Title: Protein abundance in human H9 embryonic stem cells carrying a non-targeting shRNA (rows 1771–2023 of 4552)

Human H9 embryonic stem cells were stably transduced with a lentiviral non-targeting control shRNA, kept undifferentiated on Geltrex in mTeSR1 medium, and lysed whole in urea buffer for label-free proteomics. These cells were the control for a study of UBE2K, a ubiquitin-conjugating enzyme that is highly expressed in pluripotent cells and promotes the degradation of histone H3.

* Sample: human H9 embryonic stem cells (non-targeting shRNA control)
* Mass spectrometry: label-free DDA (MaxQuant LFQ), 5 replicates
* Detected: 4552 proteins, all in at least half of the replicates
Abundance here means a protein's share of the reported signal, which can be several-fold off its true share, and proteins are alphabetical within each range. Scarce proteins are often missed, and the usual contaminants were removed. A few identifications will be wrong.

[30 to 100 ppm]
* ABCF2 – ATP-binding cassette sub-family F member 2
* ACOT13 – Acyl-coenzyme A thioesterase 13
* ADD3 – Gamma-adducin
* ADK – Adenosine kinase
* AKAP9 – A-kinase anchor protein 9
* ALMS1 – Centrosome-associated protein ALMS1
* ANAPC1 – Anaphase-promoting complex subunit 1
* ANAPC7 – Anaphase-promoting complex subunit 7
* ANK3 – Ankyrin-3
* ANXA3 – Annexin A3
* AP3M1 – AP-3 complex subunit mu-1
* ARF5 – ADP-ribosylation factor 5
* ARHGEF7 – Rho guanine nucleotide exchange factor 7
* ASCC3 – Activating signal cointegrator 1 complex subunit 3
* ATF7IP – Activating transcription factor 7-interacting protein 1
* ATG3 – Ubiquitin-like-conjugating enzyme ATG3
* ATP6V0D1 – V-type proton ATPase subunit d 1
* ATP6V1H – V-type proton ATPase subunit H
* AURKB – Aurora kinase B
* BAX – Apoptosis regulator BAX
* BEND3 – BEN domain-containing protein 3
* BLVRB – Flavin reductase (NADPH)
* BOD1L1 – Biorientation of chromosomes in cell division protein 1-like 1
* BRCC3 – Lys-63-specific deubiquitinase BRCC36
* BRK1 – Protein BRICK1
* CALB1 – Calbindin
* CARMIL1 – F-actin-uncapping protein LRRC16A
* CCDC25 – Coiled-coil domain-containing protein 25
* CCDC47 – PAT complex subunit CCDC47
* CCDC86 – Coiled-coil domain-containing protein 86
* CCS – Copper chaperone for superoxide dismutase
* CD2BP2 – CD2 antigen cytoplasmic tail-binding protein 2
* CDC42BPB – Serine/threonine-protein kinase MRCK beta
* CDC73 – Parafibromin
* CDCA7L – Cell division cycle-associated 7-like protein
* CECR2 – Chromatin remodeling regulator CECR2
* CERT1 – Ceramide transfer protein
* CFDP1 – Craniofacial development protein 1
* CHMP2B – Charged multivesicular body protein 2b
* CIAO2B – Cytosolic iron-sulfur assembly component 2B
* CIT – Citron Rho-interacting kinase
* CKS1B – Cyclin-dependent kinases regulatory subunit 1
* CMAS – N-acylneuraminate cytidylyltransferase
* CNOT2 – CCR4-NOT transcription complex subunit 2
* CNPY3 – Protein canopy homolog 3
* COA7 – Cytochrome c oxidase assembly factor 7
* COPS5 – COP9 signalosome complex subunit 5
* COX7A2 – Cytochrome c oxidase subunit 7A2, mitochondrial
* CPD – Carboxypeptidase D
* CPT2 – Carnitine O-palmitoyltransferase 2, mitochondrial
* CPVL – Probable serine carboxypeptidase CPVL
* CTR9 – RNA polymerase-associated protein CTR9 homolog
* CTSZ – Cathepsin Z
* CXADR – Coxsackievirus and adenovirus receptor
* CYB5A – Cytochrome b5
* CYP2S1 – Cytochrome P450 2S1
* CYRIB – CYFIP-related Rac1 interactor B
* DCAF13 – DDB1- and CUL4-associated factor 13
* DCTN3 – Dynactin subunit 3
* DDX10 – Probable ATP-dependent RNA helicase DDX10
* DDX56 – Probable ATP-dependent RNA helicase DDX56
* DHCR24 – Delta(24)-sterol reductase
* DHX40 – Probable ATP-dependent RNA helicase DHX40
* DNAJB11 – DnaJ homolog subfamily B member 11
* DYNC1LI2 – Cytoplasmic dynein 1 light intermediate chain 2
* EDC3 – Enhancer of mRNA-decapping protein 3
* EIF2AK4 – eIF-2-alpha kinase GCN2
* EIF2B1 – Translation initiation factor eIF2B subunit alpha
* EIF4A2 – Eukaryotic initiation factor 4A-II
* ELP1 – Elongator complex protein 1
* ELP2 – Elongator complex protein 2
* ERP44 – Endoplasmic reticulum resident protein 44
* EXOC7 – Exocyst complex component 7
* EXOSC9 – Exosome complex component RRP45
* FADS2 – Acyl-CoA 6-desaturase
* FANCI – Fanconi anemia group I protein
* FGF2 – Fibroblast growth factor 2
* FTO – Alpha-ketoglutarate-dependent dioxygenase FTO
* GAK – Cyclin-G-associated kinase
* GEMIN4 – Gem-associated protein 4
* GINS4 – DNA replication complex GINS protein SLD5
* GLB1 – Beta-galactosidase
* GLMN – Glomulin
* GLYR1 – Cytokine-like nuclear factor N-PAC
* GMDS – GDP-mannose 4,6 dehydratase
* GMPR2 – GMP reductase 2
* GNG5 – Guanine nucleotide-binding protein G(I)/G(S)/G(O) subunit gamma-5
* GNL1 – Guanine nucleotide-binding protein-like 1
* GNPDA1 – Glucosamine-6-phosphate deaminase 1
* GOLGA2 – Golgin subfamily A member 2
* GRWD1 – Glutamate-rich WD repeat-containing protein 1
* GSN – Gelsolin
* GTF2E1 – General transcription factor IIE subunit 1
* GTF3C4 – General transcription factor 3C polypeptide 4
* HACL1 – 2-hydroxyacyl-CoA lyase 1
* HBS1L – HBS1-like protein
* HEXA – Beta-hexosaminidase subunit alpha
* HGH1 – Protein HGH1 homolog
* HMBS – Porphobilinogen deaminase
* HMGA2 – High mobility group protein HMGI-C
* HMGN2 – Non-histone chromosomal protein HMG-17
* HMMR – Hyaluronan mediated motility receptor
* IDH3A – Isocitrate dehydrogenase [NAD] subunit alpha, mitochondrial
* IREB2 – Iron-responsive element-binding protein 2
* IRF3 – Interferon regulatory factor 3
* ISOC1 – Isochorismatase domain-containing protein 1
* ITPA – Inosine triphosphate pyrophosphatase
* IWS1 – Protein IWS1 homolog
* LAMTOR5 – Ragulator complex protein LAMTOR5
* LANCL1 – Glutathione S-transferase LANCL1
* LARS2 – Leucine--tRNA ligase, mitochondrial
* LCMT1 – Leucine carboxyl methyltransferase 1
* LETM1 – Mitochondrial proton/calcium exchanger protein
* LIN28B – Protein lin-28 homolog B
* LYAR – Cell growth-regulating nucleolar protein
* MCRIP1 – Mapk-regulated corepressor-interacting protein 1
* MCTS1 – Malignant T-cell-amplified sequence 1
* MESD – LRP chaperone MESD
* MFAP1 – Microfibrillar-associated protein 1
* MOV10 – Helicase MOV-10
* MRPL3 – Large ribosomal subunit protein uL3m
* MRPL45 – Large ribosomal subunit protein mL45
* MRPS22 – Small ribosomal subunit protein mS22
* MRPS23 – Small ribosomal subunit protein mS23
* MRPS27 – Small ribosomal subunit protein mS27
* MRPS5 – Small ribosomal subunit protein uS5m
* MRPS9 – Small ribosomal subunit protein uS9m
* MRTO4 – mRNA turnover protein 4 homolog
* MYO1D – Unconventional myosin-Id
* NAA25 – N-alpha-acetyltransferase 25, NatB auxiliary subunit
* NDC80 – Kinetochore protein NDC80 homolog
* NDUFS6 – NADH dehydrogenase [ubiquinone] iron-sulfur protein 6, mitochondrial
* NELFA – Negative elongation factor A
* NELFE – Negative elongation factor E
* NIF3L1 – NIF3-like protein 1
* NMD3 – 60S ribosomal export protein NMD3
* NOL11 – Nucleolar protein 11
* NOP10 – H/ACA ribonucleoprotein complex subunit 3
* NRBP1 – Nuclear receptor-binding protein
* NSA2 – Ribosome biogenesis protein NSA2 homolog
* NSDHL – Sterol-4-alpha-carboxylate 3-dehydrogenase, decarboxylating
* NTMT1 – N-terminal Xaa-Pro-Lys N-methyltransferase 1
* OCIAD2 – OCIA domain-containing protein 2
* ORC3 – Origin recognition complex subunit 3
* OSBP – Oxysterol-binding protein 1
* OXSR1 – Serine/threonine-protein kinase OSR1
* PAIP1 – Polyadenylate-binding protein-interacting protein 1
* PAK4 – Serine/threonine-protein kinase PAK 4
* PBRM1 – Protein polybromo-1
* PCCB – Propionyl-CoA carboxylase beta chain, mitochondrial
* PCDH1 – Protocadherin-1
* PDCD6 – Programmed cell death protein 6
* PDHX – Pyruvate dehydrogenase protein X component, mitochondrial
* PDLIM7 – PDZ and LIM domain protein 7
* PECI – Enoyl-CoA delta isomerase 2
* PGM2 – Phosphopentomutase
* PGM2L1 – Glucose 1,6-bisphosphate synthase
* PICALM – Phosphatidylinositol-binding clathrin assembly protein
* PKN1 – Serine/threonine-protein kinase N1
* PLBD2 – Putative phospholipase B-like 2
* PLK1 – Serine/threonine-protein kinase PLK1
* PLS1 – Plastin-1
* PMVK – Phosphomevalonate kinase
* POLA2 – DNA polymerase alpha subunit B
* POLD2 – DNA polymerase delta subunit 2
* POLE3 – DNA polymerase epsilon subunit 3
* POLR1A – DNA-directed RNA polymerase I subunit RPA1
* POLR2J/POLR2J3/POLR2J2 – DNA-directed RNA polymerase II subunit RPB11-a
* PPIH – Peptidyl-prolyl cis-trans isomerase H
* PPIL3 – Peptidyl-prolyl cis-trans isomerase-like 3
* PPP1R7 – Protein phosphatase 1 regulatory subunit 7
* PPP2R5E – Serine/threonine-protein phosphatase 2A 56 kDa regulatory subunit epsilon isoform
* PRCP – Lysosomal Pro-X carboxypeptidase
* PRIM2 – DNA primase large subunit
* PRPSAP1 – Phosphoribosyl pyrophosphate synthase-associated protein 1
* PTBP3 – Polypyrimidine tract-binding protein 3
* PTGR1 – Prostaglandin reductase 1
* PTPN12 – Tyrosine-protein phosphatase non-receptor type 12
* PTPN23 – Tyrosine-protein phosphatase non-receptor type 23
* PYGL – Glycogen phosphorylase, liver form
* Q8IWP6 – Tubulin beta chain
* Q9NX34 – Nucleophosmin
* QTRT2 – Queuine tRNA-ribosyltransferase accessory subunit 2
* RAB18 – Ras-related protein Rab-18
* RAB8A – Ras-related protein Rab-8A
* RAI14 – Ankycorbin
* RALA – Ras-related protein Ral-A
* RAP1GDS1 – Rap1 GTPase-GDP dissociation stimulator 1
* RBM15 – RNA-binding protein 15
* RCOR2 – REST corepressor 2
* RDH11 – Retinol dehydrogenase 11
* RPE – Ribulose-phosphate 3-epimerase
* RPRD1B – Regulation of nuclear pre-mRNA domain-containing protein 1B
* RPS6KA1 – Ribosomal protein S6 kinase alpha-1
* RSF1 – Remodeling and spacing factor 1
* S100A13 – Protein S100-A13
* SACM1L – Phosphatidylinositol-3-phosphatase SAC1
* SDHB – Succinate dehydrogenase [ubiquinone] iron-sulfur subunit, mitochondrial
* SEC24D – Protein transport protein Sec24D
* SEC61B – Protein transport protein Sec61 subunit beta
* SEH1L – Nucleoporin SEH1
* SKIC3 – Superkiller complex protein 3
* SLK – STE20-like serine/threonine-protein kinase
* SMAD4 – Mothers against decapentaplegic homolog 4
* SOX2 – Transcription factor SOX-2
* SPAG7 – Sperm-associated antigen 7
* SPART – Spartin
* SPCS2 – Signal peptidase complex subunit 2
* SPG7 – Mitochondrial inner membrane m-AAA protease component paraplegin
* SPTLC1 – Serine palmitoyltransferase 1
* SQSTM1 – Sequestosome-1
* SRPK1 – SRSF protein kinase 1
* SRPK2 – SRSF protein kinase 2
* SRRM1 – Serine/arginine repetitive matrix protein 1
* SUGP2 – SURP and G-patch domain-containing protein 2
* SWAP70 – Switch-associated protein 70
* SYNE1 – Nesprin-1
* TELO2 – Telomere length regulation protein TEL2 homolog
* TES – Testin
* TFCP2 – Alpha-globin transcription factor CP2
* THOC1 – THO complex subunit 1
* THOC3 – THO complex subunit 3
* THUMPD3 – tRNA (guanine(6)-N(2))-methyltransferase THUMP3
* THY1 – Thy-1 membrane glycoprotein
* TIGAR – Fructose-2,6-bisphosphatase TIGAR
* TOP1 – DNA topoisomerase 1
* TPP1 – Tripeptidyl-peptidase 1
* TRAPPC3 – Trafficking protein particle complex subunit 3
* TRIP12 – E3 ubiquitin-protein ligase TRIP12
* TRIR – Telomerase RNA component interacting RNase
* TTC38 – Tetratricopeptide repeat protein 38
* TTN – Titin
* TYMS – Thymidylate synthase
* UBA5 – Ubiquitin-like modifier-activating enzyme 5
* UBE2Z – Ubiquitin-conjugating enzyme E2 Z
* UBE4B – Ubiquitin conjugation factor E4 B
* UBL5 – Ubiquitin-like protein 5
* UCHL5 – Ubiquitin carboxyl-terminal hydrolase isozyme L5
* UCK2 – Uridine-cytidine kinase 2
* UFD1 – Ubiquitin recognition factor in ER-associated degradation protein 1
* UQCRB – Cytochrome b-c1 complex subunit 7
* USP39 – Ubiquitin carboxyl-terminal hydrolase 39
* UTP15 – U3 small nucleolar RNA-associated protein 15 homolog
* UTP4 – U3 small nucleolar RNA-associated protein 4 homolog
* VAT1L – Synaptic vesicle membrane protein VAT-1 homolog-like
* WAPL – Wings apart-like protein homolog
* WASHC2A/WASHC2C – WASH complex subunit 2A
* WDR3 – WD repeat-containing protein 3
* WDR36 – WD repeat-containing protein 36
* WDR75 – WD repeat-containing protein 75
* WTAP – Pre-mRNA-splicing regulator WTAP
* XAB2 – Pre-mRNA-splicing factor SYF1
* ZNF532 – Zinc finger protein 532